## Proteome changes in human SU-DIPGXIII diffuse midline glioma cells after 24 h of the FTO inhibitor FB23-2 (1 to 303 of 909)

FTO is an enzyme that removes N6-methyladenosine (m6A), a chemical mark on messenger RNA that influences how transcripts are processed, exported, translated and degraded. FB23-2 is a small-molecule inhibitor of FTO. Patient-derived SU-DIPGXIII diffuse midline glioma cells were treated with 8 µM FB23-2, roughly the dose that halves their viability, or with DMSO for 24 hours. Whole-cell proteins were then compared by label-free mass spectrometry.

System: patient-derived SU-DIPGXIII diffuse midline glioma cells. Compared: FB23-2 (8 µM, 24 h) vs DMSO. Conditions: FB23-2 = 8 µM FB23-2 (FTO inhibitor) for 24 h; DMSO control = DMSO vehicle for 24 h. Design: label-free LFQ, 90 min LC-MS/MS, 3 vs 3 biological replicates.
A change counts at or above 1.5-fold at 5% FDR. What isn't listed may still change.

Of 2378 proteins tested, 458 were higher and 451 lower in “FB23-2” than in “DMSO control”.

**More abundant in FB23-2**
Gene	Description	Fold	q
ERO1A	ERO1-like protein alpha	12-fold	0.0007
FAM162A	Protein FAM162A	11-fold	1e-05
INA	Alpha-internexin	8.1-fold	2e-05
COL4A1	Collagen alpha-1(IV) chain	6.3-fold	0.0002
P4HA1	Prolyl 4-hydroxylase subunit alpha-1	5.8-fold	2e-05
AK3	GTP:AMP phosphotransferase AK3, mitochondrial	5.6-fold	0.0002
FLOT1	Flotillin-1	5.5-fold	0.0002
P3H1	Prolyl 3-hydroxylase 1	5.4-fold	0.0005
HK2	Hexokinase-2	5.3-fold	5e-05
PDIA5	Protein disulfide-isomerase A5	4.6-fold	6e-05
PBXIP1	Pre-B-cell leukemia transcription factor-interacting protein 1	4.3-fold	7e-05
HMGN2	Non-histone chromosomal protein HMG-17	4.3-fold	0.0003
PLOD3	Multifunctional procollagen lysine hydroxylase and glycosyltransferase LH3	4.2-fold	0.001
CYB5B	Cytochrome b5 type B	4-fold	0.0002
CNPY3	Protein canopy homolog 3	4-fold	0.002
TMED9	Transmembrane emp24 domain-containing protein 9	4-fold	0.0004
COL6A1	Collagen alpha-1(VI) chain	4-fold	0.001
LNPK	Endoplasmic reticulum junction formation protein lunapark	3.9-fold	3e-05
BCAP29	B-cell receptor-associated protein 29	3.7-fold	0.0001
HIBADH	3-hydroxyisobutyrate dehydrogenase, mitochondrial	3.7-fold	0.003
ASPH	Aspartyl/asparaginyl beta-hydroxylase	3.7-fold	6e-05
ME3	NADP-dependent malic enzyme, mitochondrial	3.6-fold	0.0003
SELENOF	Selenoprotein F	3.6-fold	0.001
TOR1AIP2	Torsin-1A-interacting protein 2	3.6-fold	8e-05
PLOD1	Procollagen-lysine,2-oxoglutarate 5-dioxygenase 1	3.5-fold	2e-05
ACTN4	Alpha-actinin-4	3.5-fold	2e-05
SEC11A	Signal peptidase complex catalytic subunit SEC11A	3.5-fold	0.0009
H2BC9/H2BC15/H2BC4/…	Histone H2B type 1-H	3.4-fold	2e-05
ERP44	Endoplasmic reticulum resident protein 44	3.2-fold	8e-05
GNS	N-acetylglucosamine-6-sulfatase	3.1-fold	0.0003
GATD3	Glutamine amidotransferase-like class 1 domain-containing protein 3, mitochondrial	3.1-fold	0.0006
FKBP9	Peptidyl-prolyl cis-trans isomerase FKBP9	3.1-fold	0.0004
DNAJC10	DnaJ homolog subfamily C member 10	3.1-fold	0.0009
PCCB	Propionyl-CoA carboxylase beta chain, mitochondrial	3-fold	0.0006
SPCS2	Signal peptidase complex subunit 2	3-fold	0.0003
PGRMC1	Membrane-associated progesterone receptor component 1	3-fold	3e-05
CNPY2	Protein canopy homolog 2	3-fold	0.0001
PRCP	Lysosomal Pro-X carboxypeptidase	2.9-fold	0.0005
AK4	Adenylate kinase 4, mitochondrial	2.9-fold	0.0002
TFRC	Transferrin receptor protein 1	2.9-fold	3e-05
RNASET2	Ribonuclease T2	2.9-fold	0.0007
GGH	Gamma-glutamyl hydrolase	2.9-fold	0.04
TTYH3	Protein tweety homolog 3	2.8-fold	0.0003
PSAP	Prosaposin	2.8-fold	0.003
CYCS	Cytochrome c	2.8-fold	0.003
FLOT2	Flotillin-2	2.8-fold	0.0008
APMAP	Adipocyte plasma membrane-associated protein	2.8-fold	7e-05
GALNT2	Polypeptide N-acetylgalactosaminyltransferase 2	2.8-fold	0.0005
BPHL	Serine hydrolase BPHL	2.8-fold	0.003
TMED10	Transmembrane emp24 domain-containing protein 10	2.7-fold	2e-05
SFXN1	Sideroflexin-1	2.7-fold	3e-05
SLC25A3	Solute carrier family 25 member 3	2.7-fold	4e-05
SDF2L1	Stromal cell-derived factor 2-like protein 1	2.7-fold	0.01
HACD2	Very-long-chain (3R)-3-hydroxyacyl-CoA dehydratase 2	2.7-fold	0.0004
CTSB	Cathepsin B	2.7-fold	0.002
H2AC18/H2AC20	Histone H2A type 2-A	2.7-fold	3e-05
CTSC	Dipeptidyl peptidase 1	2.7-fold	0.0005
SURF4	Surfeit locus protein 4	2.7-fold	0.0006
SCP2	Sterol carrier protein 2	2.6-fold	3e-05
VIM	Vimentin	2.6-fold	1e-05
SAFB	Scaffold attachment factor B1	2.6-fold	0.0001
PON2	Serum paraoxonase/arylesterase 2	2.6-fold	0.0002
PRKCSH	Glucosidase 2 subunit beta	2.6-fold	3e-05
LMNA	Prelamin-A/C	2.6-fold	3e-05
NCLN	BOS complex subunit NCLN	2.6-fold	0.0004
FKBP10	Peptidyl-prolyl cis-trans isomerase FKBP10	2.6-fold	8e-05
SSR3	Translocon-associated protein subunit gamma	2.5-fold	0.0002
TMCO1	Calcium load-activated calcium channel	2.5-fold	0.0003
SCD	Stearoyl-CoA desaturase	2.5-fold	0.0008
LAMC1	Laminin subunit gamma-1	2.5-fold	0.0006
ATL1	Atlastin-1	2.5-fold	0.001
PPIB	Peptidyl-prolyl cis-trans isomerase B	2.5-fold	2e-05
CKAP4	Cytoskeleton-associated protein 4	2.5-fold	2e-05
ATP5PD	ATP synthase peripheral stalk subunit d, mitochondrial	2.5-fold	3e-05
CALU	Calumenin	2.5-fold	2e-05
MYDGF	Myeloid-derived growth factor	2.5-fold	0.0002
ATP5PF	ATP synthase peripheral stalk subunit F6, mitochondrial	2.5-fold	0.0001
PDIA3	Protein disulfide-isomerase A3	2.5-fold	2e-05
SCCPDH	Saccharopine dehydrogenase-like oxidoreductase	2.5-fold	0.006
MT-CO1	Cytochrome c oxidase subunit 1	2.5-fold	0.01
DKC1	H/ACA ribonucleoprotein complex subunit DKC1	2.4-fold	0.008
P4HB	Protein disulfide-isomerase	2.4-fold	6e-05
CALR	Calreticulin	2.4-fold	3e-05
MRPL12	Large ribosomal subunit protein bL12m	2.4-fold	0.0003
ATP6AP2	Renin receptor	2.4-fold	0.002
PMPCA	Mitochondrial-processing peptidase subunit alpha	2.4-fold	0.0002
THEM6	Protein THEM6	2.4-fold	0.002
PDIA4	Protein disulfide-isomerase A4	2.4-fold	2e-05

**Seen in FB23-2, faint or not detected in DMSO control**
Symbol	Description	Replicates detected
MAN2B1	Lysosomal alpha-mannosidase	3/3
COL5A2	Collagen alpha-2(V) chain	3/3
VGF	Neurosecretory protein VGF	3/3
P4HA2	Prolyl 4-hydroxylase subunit alpha-2	3/3
MGST1	Microsomal glutathione S-transferase 1	3/3
PNPT1	Polyribonucleotide nucleotidyltransferase 1, mitochondrial	3/3
TIMM10	Mitochondrial import inner membrane translocase subunit Tim10	3/3
MRPL19	Large ribosomal subunit protein bL19m	3/3
COL4A2	Collagen alpha-2(IV) chain	3/3
ATP6V0A1	V-type proton ATPase 116 kDa subunit a 1	3/3
NOP2	28S rRNA (cytosine(4447)-C(5))-methyltransferase	3/3
PTTG1IP	Pituitary tumor-transforming gene 1 protein-interacting protein	3/3
SUMO2	Small ubiquitin-related modifier 2	3/3
NFU1	NFU1 iron-sulfur cluster scaffold homolog, mitochondrial	3/3
POGLUT1	Protein O-glucosyltransferase 1	3/3
DEGS1	Sphingolipid delta(4)-desaturase DES1	3/3
LAMP1	Lysosome-associated membrane glycoprotein 1	3/3
BNIP3L	BCL2/adenovirus E1B 19 kDa protein-interacting protein 3-like	3/3
AGPAT4	1-acyl-sn-glycerol-3-phosphate acyltransferase delta	3/3
CRELD2	Protein disulfide isomerase CRELD2	3/3
UQCC2	Ubiquinol-cytochrome c reductase complex assembly factor 2	3/3
BNIP3	BCL2/adenovirus E1B 19 kDa protein-interacting protein 3	3/3
TMTC3	Protein O-mannosyl-transferase TMTC3	3/3
GPAT4	Glycerol-3-phosphate acyltransferase 4	3/3
NPC1	NPC intracellular cholesterol transporter 1	3/3
ABCB6	ATP-binding cassette sub-family B member 6	3/3
MRPS34	Small ribosomal subunit protein mS34	3/3
SRSF9	Serine/arginine-rich splicing factor 9	3/3
BCS1L	Mitochondrial chaperone BCS1	3/3
TMEM192	Transmembrane protein 192	3/3
CHID1	Chitinase domain-containing protein 1	3/3
HLA-B	HLA class I histocompatibility antigen, B alpha chain	3/3
RPL35A	Large ribosomal subunit protein eL33	3/3
NDUFS5	NADH dehydrogenase [ubiquinone] iron-sulfur protein 5	3/3
GLB1	Beta-galactosidase	3/3
IVD	Isovaleryl-CoA dehydrogenase, mitochondrial	3/3
DLST	Dihydrolipoyllysine-residue succinyltransferase component of 2-oxoglutarate dehydrogenase complex, mitochondrial	3/3
PDK1	[Pyruvate dehydrogenase (acetyl-transferring)] kinase isozyme 1, mitochondrial	3/3
ELAVL2/ELAVL4	ELAV-like protein 2	3/3
COQ5	2-methoxy-6-polyprenyl-1,4-benzoquinol methylase, mitochondrial	3/3

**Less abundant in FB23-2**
Gene	Protein name	Fold	q
TCF25	Ribosome quality control complex subunit TCF25	26-fold	3e-05
STAT3	Signal transducer and activator of transcription 3	9.1-fold	0.0002
LLGL1	Lethal(2) giant larvae protein homolog 1	6.4-fold	0.003
PBK	Lymphokine-activated killer T-cell-originated protein kinase	5.9-fold	8e-05
PEG10	Retrotransposon-derived protein PEG10	5.3-fold	0.01
NCAPH	Condensin complex subunit 2	4.9-fold	0.0002
KLC1	Kinesin light chain 1	4.7-fold	0.0003
UMPS	Uridine 5'-monophosphate synthase	4.7-fold	4e-05
UHRF1	E3 ubiquitin-protein ligase UHRF1	4.7-fold	0.0001
CDK2	Cyclin-dependent kinase 2	4.6-fold	0.001
ACACA	Acetyl-CoA carboxylase 1	4.4-fold	8e-05
GFPT1	Glutamine--fructose-6-phosphate aminotransferase [isomerizing] 1	4.3-fold	0.001
SH3GLB1	Endophilin-B1	4.3-fold	0.0002
KIF11	Kinesin-like protein KIF11	4.2-fold	0.0002
FADS2	Acyl-CoA 6-desaturase	4.2-fold	3e-05
QDPR	Dihydropteridine reductase	4.1-fold	0.0002
NRBP1	Nuclear receptor-binding protein	4-fold	0.001
KIF2C	Kinesin-like protein KIF2C	4-fold	0.005
PRMT5	Protein arginine N-methyltransferase 5	3.9-fold	0.0002
CENPF	Centromere protein F	3.8-fold	0.0003
IFIT5	Interferon-induced protein with tetratricopeptide repeats 5	3.7-fold	0.001
CKS1B	Cyclin-dependent kinases regulatory subunit 1	3.7-fold	0.001
UTRN	Utrophin	3.7-fold	0.0001
MCMBP	Mini-chromosome maintenance complex-binding protein	3.6-fold	0.0007
LYPLA1	Acyl-protein thioesterase 1	3.6-fold	0.0009
EIF3F	Eukaryotic translation initiation factor 3 subunit F	3.5-fold	0.002
TOMM34	Mitochondrial import receptor subunit TOM34	3.5-fold	0.009
KIF1A	Kinesin-like protein KIF1A	3.4-fold	0.0003
VPS4A	Vacuolar protein sorting-associated protein 4A	3.4-fold	0.001
CAD	Multifunctional protein CAD	3.4-fold	8e-05
CLUH	Clustered mitochondria protein homolog	3.2-fold	0.0002
GLUL	Glutamine synthetase	3.2-fold	0.0003
ECPAS	Proteasome adapter and scaffold protein ECM29	3.2-fold	0.0008
MRI1	Methylthioribose-1-phosphate isomerase	3.1-fold	0.004
NUDT11	Diphosphoinositol polyphosphate phosphohydrolase 3-beta	3.1-fold	0.0008
DNAAF5	Dynein axonemal assembly factor 5	3-fold	0.0001
KIF4A	Chromosome-associated kinesin KIF4A	3-fold	0.001
PRKAR1A	cAMP-dependent protein kinase type I-alpha regulatory subunit	2.9-fold	0.0006
PRRC2C	Protein PRRC2C	2.8-fold	0.0006
MSH2	DNA mismatch repair protein Msh2	2.8-fold	0.0005
ATXN2L	Ataxin-2-like protein	2.8-fold	0.0008
ADD1	Alpha-adducin	2.8-fold	0.009
CSDE1	Cold shock domain-containing protein E1	2.7-fold	0.0001
DNMT1	DNA (cytosine-5)-methyltransferase 1	2.7-fold	0.0003
NRDC	Nardilysin	2.7-fold	0.0007
KPNA2	Importin subunit alpha-1	2.6-fold	0.0001
MKI67	Proliferation marker protein Ki-67	2.6-fold	0.009
SMC4	Structural maintenance of chromosomes protein 4	2.6-fold	0.003
KIFBP	KIF-binding protein	2.6-fold	0.001
HSPA4L	Heat shock 70 kDa protein 4L	2.6-fold	0.0006
EDC4	Enhancer of mRNA-decapping protein 4	2.6-fold	0.002
ANKRD17	Ankyrin repeat domain-containing protein 17	2.6-fold	0.02
TUBA1B	Tubulin alpha-1B chain	2.6-fold	0.002
CTNND1	Catenin delta-1	2.6-fold	0.0009
LIG1	DNA ligase 1	2.6-fold	0.002
PDLIM5	PDZ and LIM domain protein 5	2.6-fold	0.001
NIF3L1	NIF3-like protein 1	2.5-fold	0.004
DTYMK	Thymidylate kinase	2.5-fold	0.005
UBR4	E3 ubiquitin-protein ligase UBR4	2.5-fold	0.0003
SEPTIN8	Septin-8	2.5-fold	0.001
RPS16	Small ribosomal subunit protein uS9	2.5-fold	7e-05
SMC2	Structural maintenance of chromosomes protein 2	2.4-fold	0.001
CDV3	Protein CDV3 homolog	2.4-fold	0.0002
UBE4B	Ubiquitin conjugation factor E4 B	2.4-fold	0.007
SLK	STE20-like serine/threonine-protein kinase	2.4-fold	0.003
HMGCS1	Hydroxymethylglutaryl-CoA synthase, cytoplasmic	2.4-fold	3e-05
RPA3	Replication protein A 14 kDa subunit	2.4-fold	0.003
RPL18	Large ribosomal subunit protein eL18	2.3-fold	0.003
PIN1	Peptidyl-prolyl cis-trans isomerase NIMA-interacting 1	2.3-fold	0.02
TRMT112	Multifunctional methyltransferase subunit TRM112-like protein	2.3-fold	0.0008
IPO4	Importin-4	2.3-fold	0.0005
STUB1	E3 ubiquitin-protein ligase CHIP	2.3-fold	0.001
HSP90AB2P	Putative heat shock protein HSP 90-beta 2	2.3-fold	0.001
GBF1	Golgi-specific brefeldin A-resistance guanine nucleotide exchange factor 1	2.2-fold	0.007
CDK1	Cyclin-dependent kinase 1	2.2-fold	8e-05
PSMA4	Proteasome subunit alpha type-4	2.2-fold	0.001
USP15	Ubiquitin carboxyl-terminal hydrolase 15	2.2-fold	0.005
MYG1	MYG1 exonuclease	2.2-fold	0.002
SORD	Sorbitol dehydrogenase	2.2-fold	0.008
METAP1	Methionine aminopeptidase 1	2.2-fold	0.003
PMVK	Phosphomevalonate kinase	2.2-fold	0.0004
YARS1	Tyrosine--tRNA ligase, cytoplasmic	2.2-fold	0.0002
FASN	Fatty acid synthase	2.2-fold	2e-05
CLSPN	Claspin	2.2-fold	0.001
TUBA1C	Tubulin alpha-1C chain	2.1-fold	0.006
RPL28	Large ribosomal subunit protein eL28	2.1-fold	0.0006
UBXN1	UBX domain-containing protein 1	2.1-fold	0.01

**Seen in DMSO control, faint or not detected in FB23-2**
Gene	Description	Replicates detected
SPC24	Kinetochore protein Spc24	3/3
SEC14L1	SEC14-like protein 1	3/3
UBE2T	Ubiquitin-conjugating enzyme E2 T	3/3
TYMS	Thymidylate synthase	3/3
WDR77	Methylosome protein WDR77	3/3
PRKCI	Protein kinase C iota type	3/3
BYSL	Bystin	3/3
ADI1	Acireductone dioxygenase	3/3
C12orf57	Protein C10	3/3
TUBB6	Tubulin beta-6 chain	3/3
NUDT3	Diphosphoinositol polyphosphate phosphohydrolase 1	3/3
CFDP1	Craniofacial development protein 1	3/3
AARSD1	Alanyl-tRNA editing protein Aarsd1	3/3
UCK2	Uridine-cytidine kinase 2	3/3
UBE2V1	Ubiquitin-conjugating enzyme E2 variant 1	3/3
TELO2	Telomere length regulation protein TEL2 homolog	3/3
PDLIM7	PDZ and LIM domain protein 7	3/3
AP2A1	AP-2 complex subunit alpha-1	3/3
HECTD1	E3 ubiquitin-protein ligase HECTD1	3/3
LIMD1	LIM domain-containing protein 1	3/3
TTC9C	Tetratricopeptide repeat protein 9C	3/3
PSMA7/PSMA8	Proteasome subunit alpha type-7	3/3
CKS2	Cyclin-dependent kinases regulatory subunit 2	3/3
HIGD2A	HIG1 domain family member 2A, mitochondrial	3/3
ATG3	Ubiquitin-like-conjugating enzyme ATG3	3/3
TPX2	Targeting protein for Xklp2	3/3
ARFIP1	Arfaptin-1	3/3
USP16	Ubiquitin carboxyl-terminal hydrolase 16	3/3
RFC2	Replication factor C subunit 2	3/3
MEMO1	Protein MEMO1	3/3
MAP2K2	Dual specificity mitogen-activated protein kinase kinase 2	3/3
UBE2S	Ubiquitin-conjugating enzyme E2 S	3/3
RELA	Transcription factor p65	3/3
SNX1	Sorting nexin-1	3/3
RUFY1	RUN and FYVE domain-containing protein 1	3/3
MRPL3	Large ribosomal subunit protein uL3m	3/3
PALLD	Palladin	3/3
MGME1	Mitochondrial genome maintenance exonuclease 1	3/3
ACSS2	Acetyl-coenzyme A synthetase, cytoplasmic	3/3
MT-ATP8	ATP synthase F(0) complex subunit 8	3/3
CIP2A	Protein CIP2A	3/3
TUBG1/TUBG2	Tubulin gamma-1 chain	3/3
DNPH1	5-hydroxymethyl-dUMP N-hydrolase	3/3
METTL13	eEF1A lysine and N-terminal methyltransferase	3/3
TUBGCP2	Gamma-tubulin complex component 2	3/3
FAF1	FAS-associated factor 1	3/3
RRM2	Ribonucleoside-diphosphate reductase subunit M2	3/3
KLC4	Kinesin light chain 4	3/3
GNE	Bifunctional UDP-N-acetylglucosamine 2-epimerase/N-acetylmannosamine kinase	3/3
CCNB1	G2/mitotic-specific cyclin-B1	3/3
CDK11B/CDK11A	Cyclin-dependent kinase 11B	3/3
EIF2B5	Translation initiation factor eIF2B subunit epsilon	3/3
CEP55	Centrosomal protein of 55 kDa	3/3
NQO1	NAD(P)H dehydrogenase [quinone] 1	3/3
PSMB1	Proteasome subunit beta type-1	3/3
RNASEH2A	Ribonuclease H2 subunit A	3/3
GTPBP6	Putative GTP-binding protein 6	3/3
TJP2	Tight junction protein 2	3/3
MTR	Methionine synthase	3/3
MVK	Mevalonate kinase	3/3
MAPKAPK2	MAP kinase-activated protein kinase 2	3/3
EIF1B	Eukaryotic translation initiation factor 1b	3/3
LTV1	Protein LTV1 homolog	3/3
PHF10	PHD finger protein 10	3/3
RWDD1	RWD domain-containing protein 1	3/3
ATG5	Autophagy protein 5	3/3
EIF2AK2	Interferon-induced, double-stranded RNA-activated protein kinase	3/3
DDX41	Probable ATP-dependent RNA helicase DDX41	3/3
AGL	Glycogen debranching enzyme	3/3
LANCL1	Glutathione S-transferase LANCL1	3/3
POLD1	DNA polymerase delta catalytic subunit	3/3
GINS2	DNA replication complex GINS protein PSF2	3/3
TP53	Cellular tumor antigen p53	3/3
NT5C2	Cytosolic purine 5'-nucleotidase	3/3
METTL16	RNA N(6)-adenosine-methyltransferase METTL16	3/3
PNPO	Pyridoxine-5'-phosphate oxidase	3/3
GCLC	Glutamate--cysteine ligase catalytic subunit	3/3
GPKOW	G-patch domain and KOW motifs-containing protein	3/3
PTPN12	Tyrosine-protein phosphatase non-receptor type 12	3/3
SBF1	Myotubularin-related protein 5	3/3
SARM1	NAD(+) hydrolase SARM1	3/3
GAS7	Growth arrest-specific protein 7	3/3
EIF2B4	Translation initiation factor eIF2B subunit delta	3/3
SDCBP	Syntenin-1	3/3
PRKAA1	5'-AMP-activated protein kinase catalytic subunit alpha-1	3/3
NDC80	Kinetochore protein NDC80 homolog	3/3
GRK2	Beta-adrenergic receptor kinase 1	3/3
DHFR	Dihydrofolate reductase	3/3

Many proteins that fall are cell-cycle and DNA-replication proteins, including CDK2, KIF11, KIF2C, PBK, UHRF1, CENPF and NCAPH. Thymidylate synthase and the kinetochore protein SPC24 were not detected in treated cells. The rises are led by classic hypoxia-inducible and ER collagen-processing enzymes, such as ERO1A, P4HA1, P4HA2, PLOD1, PLOD3, hexokinase-2 and FAM162A. The dose also slows growth and causes cell death, so many of these changes are likely secondary to growth arrest and stress rather than direct effects of m6A, and off-target actions of the drug cannot be excluded.